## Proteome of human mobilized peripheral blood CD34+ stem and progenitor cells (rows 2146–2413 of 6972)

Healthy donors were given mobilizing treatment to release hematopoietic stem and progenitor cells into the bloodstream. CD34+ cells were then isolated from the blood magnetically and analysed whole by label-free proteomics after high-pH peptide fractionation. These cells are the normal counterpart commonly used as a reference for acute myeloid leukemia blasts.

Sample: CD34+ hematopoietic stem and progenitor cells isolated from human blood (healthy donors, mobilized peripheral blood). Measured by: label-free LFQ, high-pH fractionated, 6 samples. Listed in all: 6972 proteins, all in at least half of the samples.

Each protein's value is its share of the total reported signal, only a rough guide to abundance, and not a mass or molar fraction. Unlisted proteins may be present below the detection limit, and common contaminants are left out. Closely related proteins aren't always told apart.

POLE3 (DNA polymerase epsilon subunit 3): 68 ppm; PSMG1 (Proteasome assembly chaperone 1): 68 ppm; TNFAIP8L2 (Tumor necrosis factor alpha-induced protein 8-like protein 2): 68 ppm; VPS18 (Vacuolar protein sorting-associated protein 18 homolog): 68 ppm; IFI30 (Gamma-interferon-inducible lysosomal thiol reductase): 68 ppm; ZC3H13 (Zinc finger CCCH domain-containing protein 13): 68 ppm; ALKBH5 (RNA demethylase ALKBH5): 68 ppm; MT-CO2 (Cytochrome c oxidase subunit 2): 68 ppm; CREBBP (CREB-binding protein): 68 ppm; NDUFAF2 (NADH dehydrogenase [ubiquinone] 1 alpha subcomplex assembly factor 2): 68 ppm.
RDH11 (Retinol dehydrogenase 11): 68 ppm; RTCA (RNA 3'-terminal phosphate cyclase): 68 ppm; ANAPC1 (Anaphase-promoting complex subunit 1): 68 ppm; VIRMA (Protein virilizer homolog): 68 ppm; PLXNB2 (Plexin-B2): 68 ppm; EHMT2 (Histone-lysine N-methyltransferase EHMT2): 67 ppm; THOC6 (THO complex subunit 6): 67 ppm; RFX5 (DNA-binding protein RFX5): 67 ppm; PIK3CD (Phosphatidylinositol 4,5-bisphosphate 3-kinase catalytic subunit delta isoform): 67 ppm; RBBP5 (Retinoblastoma-binding protein 5): 67 ppm.
C19orf53 (Leydig cell tumor 10 kDa protein homolog): 67 ppm; FKBP2 (Peptidyl-prolyl cis-trans isomerase FKBP2): 67 ppm; AARS2 (Alanine--tRNA ligase, mitochondrial): 67 ppm; HMBS (Porphobilinogen deaminase): 67 ppm; QRICH1 (Transcriptional regulator QRICH1): 67 ppm; WASHC5 (WASH complex subunit 5): 67 ppm; KPNA6 (Importin subunit alpha-7): 67 ppm; ZNF185 (Zinc finger protein 185): 67 ppm; DNAJC3 (DnaJ homolog subfamily C member 3): 67 ppm; GORASP2 (Golgi reassembly-stacking protein 2): 67 ppm.
GTF3C4 (General transcription factor 3C polypeptide 4): 67 ppm; RASGRP2 (RAS guanyl-releasing protein 2): 67 ppm; DDX24 (ATP-dependent RNA helicase DDX24): 67 ppm; BCCIP (BRCA2 and CDKN1A-interacting protein): 66 ppm; PRKAA1 (5'-AMP-activated protein kinase catalytic subunit alpha-1): 66 ppm; TP53RK (EKC/KEOPS complex subunit TP53RK): 66 ppm; ILVBL (2-hydroxyacyl-CoA lyase 2): 66 ppm; NCAPH (Condensin complex subunit 2): 66 ppm; WDR77 (Methylosome protein WDR77): 66 ppm; MYOF (Myoferlin): 66 ppm.
GALM (Galactose mutarotase): 66 ppm; DDX54 (ATP-dependent RNA helicase DDX54): 66 ppm; C9orf78 (Splicing factor C9orf78): 66 ppm; CYCS (Cytochrome c): 66 ppm; PDLIM5 (PDZ and LIM domain protein 5): 66 ppm; SCAMP3 (Secretory carrier-associated membrane protein 3): 66 ppm; SETD3 (Actin-histidine N-methyltransferase): 66 ppm; TBC1D9B (TBC1 domain family member 9B): 66 ppm; SLC3A2 (Amino acid transporter heavy chain SLC3A2): 66 ppm; ERG (Transcriptional regulator ERG): 66 ppm.
RSU1 (Ras suppressor protein 1): 66 ppm; NMI (N-myc-interactor): 66 ppm; RIC8A (Chaperone Ric-8A): 66 ppm; PDPR (Pyruvate dehydrogenase phosphatase regulatory subunit, mitochondrial): 66 ppm; ARL8A (ADP-ribosylation factor-like protein 8A): 66 ppm; CCDC12 (Coiled-coil domain-containing protein 12): 65 ppm; EHBP1L1 (EH domain-binding protein 1-like protein 1): 65 ppm; TMA16 (Translation machinery-associated protein 16): 65 ppm; TRIP11 (Thyroid receptor-interacting protein 11): 65 ppm; YARS2 (Tyrosine--tRNA ligase, mitochondrial): 65 ppm.
CWC27 (Spliceosome-associated protein CWC27 homolog): 65 ppm; IKBKG (NF-kappa-B essential modulator): 65 ppm; WDR48 (WD repeat-containing protein 48): 65 ppm; DBT (Lipoamide acyltransferase component of branched-chain alpha-keto acid dehydrogenase complex, mitochondrial): 65 ppm; RFC5 (Replication factor C subunit 5): 65 ppm; ARHGEF18 (Rho guanine nucleotide exchange factor 18): 65 ppm; COQ8A (Atypical kinase COQ8A, mitochondrial): 65 ppm; PTRH2 (Peptidyl-tRNA hydrolase 2, mitochondrial): 65 ppm; PTPN12 (Tyrosine-protein phosphatase non-receptor type 12): 65 ppm; OAS2 (2'-5'-oligoadenylate synthase 2): 65 ppm.
NIT1 (Deaminated glutathione amidase): 65 ppm; HSPA14 (Heat shock 70 kDa protein 14): 65 ppm; RRP8 (Ribosomal RNA-processing protein 8): 65 ppm; NFATC2 (Nuclear factor of activated T-cells, cytoplasmic 2): 65 ppm; NLN (Neurolysin, mitochondrial): 64 ppm; DCTN3 (Dynactin subunit 3): 64 ppm; COX7C (Cytochrome c oxidase subunit 7C, mitochondrial): 64 ppm; POP1 (Ribonucleases P/MRP protein subunit POP1): 64 ppm; MIX23 (Protein MIX23): 64 ppm; NDUFA8 (NADH dehydrogenase [ubiquinone] 1 alpha subcomplex subunit 8): 64 ppm.
WDR3 (WD repeat-containing protein 3): 64 ppm; PPP6R3 (Serine/threonine-protein phosphatase 6 regulatory subunit 3): 64 ppm; OPTN (Optineurin): 64 ppm; ASCC3 (Activating signal cointegrator 1 complex subunit 3): 64 ppm; ASAH1 (Acid ceramidase): 64 ppm; FAM107B (Protein FAM107B): 64 ppm; GLRX5 (Glutaredoxin-related protein 5, mitochondrial): 64 ppm; MRI1 (Methylthioribose-1-phosphate isomerase): 64 ppm; TRAPPC8 (Trafficking protein particle complex subunit 8): 64 ppm; CBX1 (Chromobox protein homolog 1): 64 ppm.
SCYL1 (N-terminal kinase-like protein): 64 ppm; CIAO1 (Probable cytosolic iron-sulfur protein assembly protein CIAO1): 64 ppm; MARCKSL1 (MARCKS-related protein): 64 ppm; MRPL39 (Large ribosomal subunit protein mL39): 63 ppm; HMG20A (High mobility group protein 20A): 63 ppm; TUBGCP2 (Gamma-tubulin complex component 2): 63 ppm; AZU1 (Azurocidin): 63 ppm; SEC24B (Protein transport protein Sec24B): 63 ppm; BUD31 (Protein BUD31 homolog): 63 ppm; ZMYM4 (Zinc finger MYM-type protein 4): 63 ppm.
LRCH3 (DISP complex protein LRCH3): 63 ppm; NUP62 (Nuclear pore glycoprotein p62): 63 ppm; MRTO4 (mRNA turnover protein 4 homolog): 63 ppm; LRRFIP2 (Leucine-rich repeat flightless-interacting protein 2): 63 ppm; PPHLN1 (Periphilin-1): 63 ppm; MRPS23 (Small ribosomal subunit protein mS23): 63 ppm; UBE2K (Ubiquitin-conjugating enzyme E2 K): 63 ppm; VBP1 (Prefoldin subunit 3): 63 ppm; POLD3 (DNA polymerase delta subunit 3): 63 ppm; TJP2 (Tight junction protein 2): 63 ppm.
CHD1 (Chromodomain-helicase-DNA-binding protein 1): 63 ppm; BAG6 (Large proline-rich protein BAG6): 63 ppm; HDDC3 (Guanosine-3',5'-bis(diphosphate) 3'-pyrophosphohydrolase MESH1): 63 ppm; ZPR1 (Zinc finger protein ZPR1): 63 ppm; ICAM3 (Intercellular adhesion molecule 3): 63 ppm; STRN4 (Striatin-4): 63 ppm; LHPP (Phospholysine phosphohistidine inorganic pyrophosphate phosphatase): 63 ppm; SP100 (Nuclear autoantigen Sp-100): 63 ppm; HERC4 (Probable E3 ubiquitin-protein ligase HERC4): 63 ppm; NCAPD2 (Condensin complex subunit 1): 63 ppm.
C2CD5 (C2 domain-containing protein 5): 63 ppm; AKR1D1 (Aldo-keto reductase family 1 member D1): 63 ppm; KRI1 (Protein KRI1 homolog): 62 ppm; LEMD3 (Inner nuclear membrane protein Man1): 62 ppm; PEPD (Xaa-Pro dipeptidase): 62 ppm; TRMT1 (tRNA (guanine(26)-N(2))-dimethyltransferase): 62 ppm; NKRF (NF-kappa-B-repressing factor): 62 ppm; ABCF2 (ATP-binding cassette sub-family F member 2): 62 ppm; KMT2D (Histone-lysine N-methyltransferase 2D): 62 ppm; EXOC8 (Exocyst complex component 8): 62 ppm.
ENOPH1 (Enolase-phosphatase E1): 62 ppm; CUL4A (Cullin-4A): 62 ppm; PSMD8 (26S proteasome non-ATPase regulatory subunit 8): 62 ppm; THOC7 (THO complex subunit 7): 62 ppm; LSM14A (Protein LSM14 homolog A): 62 ppm; CLASP1 (CLIP-associating protein 1): 62 ppm; MRPL16 (Large ribosomal subunit protein uL16m): 62 ppm; BMP2K (BMP-2-inducible protein kinase): 62 ppm; GMPPB (Mannose-1-phosphate guanylyltransferase catalytic subunit beta): 62 ppm; NOC2L (Nucleolar complex protein 2 homolog): 62 ppm.
ACTR1B (Beta-centractin): 62 ppm; CDK12 (Cyclin-dependent kinase 12): 62 ppm; NCOA7 (Nuclear receptor coactivator 7): 62 ppm; ZNF629 (Zinc finger protein 629): 62 ppm; DPY30 (Protein dpy-30 homolog): 62 ppm; NUP188 (Nucleoporin NUP188): 62 ppm; CRIP1 (Cysteine-rich protein 1): 61 ppm; MAP7D3 (MAP7 domain-containing protein 3): 61 ppm; CMBL (Carboxymethylenebutenolidase homolog): 61 ppm; MRPL15 (Large ribosomal subunit protein uL15m): 61 ppm.
SEC24D (Protein transport protein Sec24D): 61 ppm; SNAP29 (Synaptosomal-associated protein 29): 61 ppm; DNAJC2 (DnaJ homolog subfamily C member 2): 61 ppm; CD14 (Monocyte differentiation antigen CD14): 61 ppm; NRDC (Nardilysin): 61 ppm; MORC3 (MORC family CW-type zinc finger protein 3): 61 ppm; SMNDC1 (Survival of motor neuron-related-splicing factor 30): 61 ppm; HEATR5B (HEAT repeat-containing protein 5B): 61 ppm; POLR2J/POLR2J2/POLR2J3 (DNA-directed RNA polymerase II subunit RPB11-a): 61 ppm; RAB21 (Ras-related protein Rab-21): 61 ppm.
PM20D2 (Xaa-Arg dipeptidase): 61 ppm; PPP6C (Serine/threonine-protein phosphatase 6 catalytic subunit): 61 ppm; WDR81 (WD repeat-containing protein 81): 61 ppm; TFCP2 (Alpha-globin transcription factor CP2): 61 ppm; ECHDC1 (Ethylmalonyl-CoA decarboxylase): 61 ppm; NUP58 (Nucleoporin p58/p45): 61 ppm; IKBKB (Inhibitor of nuclear factor kappa-B kinase subunit beta): 60 ppm; STRN3 (Striatin-3): 60 ppm; BOP1 (Ribosome biogenesis protein BOP1): 60 ppm; GFUS (GDP-L-fucose synthase): 60 ppm.
HDAC2 (Histone deacetylase 2): 60 ppm; SMAP2 (Stromal membrane-associated protein 2): 60 ppm; RNASEH2C (Ribonuclease H2 subunit C): 60 ppm; GPKOW (G-patch domain and KOW motifs-containing protein): 60 ppm; MED1 (Mediator of RNA polymerase II transcription subunit 1): 60 ppm; NR3C1 (Glucocorticoid receptor): 60 ppm; UBFD1 (Ubiquitin domain-containing protein UBFD1): 60 ppm; WDR70 (WD repeat-containing protein 70): 60 ppm; DHX36 (ATP-dependent DNA/RNA helicase DHX36): 60 ppm; CTNNA1 (Catenin alpha-1): 60 ppm.
COPS7B (COP9 signalosome complex subunit 7b): 60 ppm; CA2 (Carbonic anhydrase 2): 60 ppm; NUB1 (NEDD8 ultimate buster 1): 60 ppm; NUP35 (Nucleoporin NUP35): 60 ppm; MARCKS (Myristoylated alanine-rich C-kinase substrate): 60 ppm; TUBA1A (Tubulin alpha-1A chain): 60 ppm; MACROH2A2 (Core histone macro-H2A.2): 59 ppm; UTP15 (U3 small nucleolar RNA-associated protein 15 homolog): 59 ppm; CENPE (Centromere-associated protein E): 59 ppm; PYCR2 (Pyrroline-5-carboxylate reductase 2): 59 ppm.
GPATCH8 (G patch domain-containing protein 8): 59 ppm; TAP1 (Antigen peptide transporter 1): 59 ppm; PUM1 (Pumilio homolog 1): 59 ppm; SZRD1 (SUZ RNA-binding domain-containing): 59 ppm; UBL5 (Ubiquitin-like protein 5): 59 ppm; CEP250 (Centrosome-associated protein CEP250): 59 ppm; POLR2C (DNA-directed RNA polymerase II subunit RPB3): 59 ppm; NELFB (Negative elongation factor B): 59 ppm; PDXDC1 (Pyridoxal-dependent decarboxylase domain-containing protein 1): 59 ppm; TLE3 (Transducin-like enhancer protein 3): 59 ppm.
ACAD8 (Isobutyryl-CoA dehydrogenase, mitochondrial): 59 ppm; PPIL4 (Peptidyl-prolyl cis-trans isomerase-like 4): 59 ppm; MMUT (Methylmalonyl-CoA mutase, mitochondrial): 59 ppm; CD99 (CD99 antigen): 59 ppm; MOV10 (Helicase MOV-10): 59 ppm; EXOSC8 (Exosome complex component RRP43): 59 ppm; IDH3G (Isocitrate dehydrogenase [NAD] subunit gamma, mitochondrial): 59 ppm; PCIF1 (mRNA (2'-O-methyladenosine-N(6)-)-methyltransferase): 59 ppm; PCF11 (Pre-mRNA cleavage complex 2 protein Pcf11): 59 ppm; RB1 (Retinoblastoma-associated protein): 59 ppm.
NDUFB7 (NADH dehydrogenase [ubiquinone] 1 beta subcomplex subunit 7): 59 ppm; ECI1 (Enoyl-CoA delta isomerase 1, mitochondrial): 59 ppm; ABLIM1 (Actin-binding LIM protein 1): 59 ppm; MACROD1 (ADP-ribose glycohydrolase MACROD1): 58 ppm; RBM7 (RNA-binding protein 7): 58 ppm; UIMC1 (BRCA1-A complex subunit RAP80): 58 ppm; KIF13B (Kinesin-like protein KIF13B): 58 ppm; LIMD1 (LIM domain-containing protein 1): 58 ppm; MSI2 (RNA-binding protein Musashi homolog 2): 58 ppm; ARF5 (ADP-ribosylation factor 5): 58 ppm.
SLC25A1 (Tricarboxylate transport protein, mitochondrial): 58 ppm; PPME1 (Protein phosphatase methylesterase 1): 58 ppm; IRAG2 (Inositol 1,4,5-triphosphate receptor associated 2): 58 ppm; CSTF2 (Cleavage stimulation factor subunit 2): 58 ppm; UTP18 (U3 small nucleolar RNA-associated protein 18 homolog): 58 ppm; BTAF1 (TATA-binding protein-associated factor 172): 58 ppm; IGF2BP3 (Insulin-like growth factor 2 mRNA-binding protein 3): 58 ppm; AIF1 (Allograft inflammatory factor 1): 58 ppm; ISYNA1 (Inositol-3-phosphate synthase 1): 58 ppm; S100A10 (Protein S100-A10): 58 ppm.
GIGYF2 (GRB10-interacting GYF protein 2): 58 ppm; PHF2 (Lysine-specific demethylase PHF2): 58 ppm; ATP5F1D (ATP synthase F(1) complex subunit delta, mitochondrial): 58 ppm; ENY2 (Transcription and mRNA export factor ENY2): 58 ppm; FAF2 (FAS-associated factor 2): 58 ppm; DMAP1 (DNA methyltransferase 1-associated protein 1): 58 ppm; AASS (Alpha-aminoadipic semialdehyde synthase, mitochondrial): 58 ppm; CENPF (Centromere protein F): 57 ppm; NUDT3 (Diphosphoinositol polyphosphate phosphohydrolase 1): 57 ppm; ATP6V1D (V-type proton ATPase subunit D): 57 ppm.
COMMD9 (COMM domain-containing protein 9): 57 ppm; GNPDA1 (Glucosamine-6-phosphate deaminase 1): 57 ppm; TXNRD2 (Thioredoxin reductase 2, mitochondrial): 57 ppm; SEC61B (Protein transport protein Sec61 subunit beta): 57 ppm; CUTA (Protein CutA): 57 ppm; NAPG (Gamma-soluble NSF attachment protein): 57 ppm; MRPL37 (Large ribosomal subunit protein mL37): 57 ppm; NUBP2 (Cytosolic Fe-S cluster assembly factor NUBP2): 57 ppm; SEC63 (Translocation protein SEC63 homolog): 57 ppm; CDC40 (Pre-mRNA-processing factor 17): 57 ppm.
TERF2 (Telomeric repeat-binding factor 2): 57 ppm; ZNF292 (Zinc finger protein 292): 57 ppm; CMPK2 (UMP-CMP kinase 2, mitochondrial): 57 ppm; COQ6 (Ubiquinone biosynthesis monooxygenase COQ6, mitochondrial): 57 ppm; NDUFA12 (NADH dehydrogenase [ubiquinone] 1 alpha subcomplex subunit 12): 57 ppm; THNSL1 (Threonine synthase-like 1): 57 ppm; SEPTIN1 (Septin-1): 57 ppm; BCKDHA (2-oxoisovalerate dehydrogenase subunit alpha, mitochondrial): 57 ppm; HARS2 (Histidine--tRNA ligase, mitochondrial): 57 ppm; PPP1R9B (Neurabin-2): 56 ppm.
ZMYM2 (Zinc finger MYM-type protein 2): 56 ppm; CLPB (Mitochondrial disaggregase): 56 ppm; ADRM1 (Proteasomal ubiquitin receptor ADRM1): 56 ppm; STAU1 (Double-stranded RNA-binding protein Staufen homolog 1): 56 ppm; CLPX (ATP-dependent clpX-like chaperone, mitochondrial): 56 ppm; PURB (Transcriptional regulator protein Pur-beta): 56 ppm; TCF20 (Transcription factor 20): 56 ppm; BTF3L4 (Transcription factor BTF3 homolog 4): 56 ppm.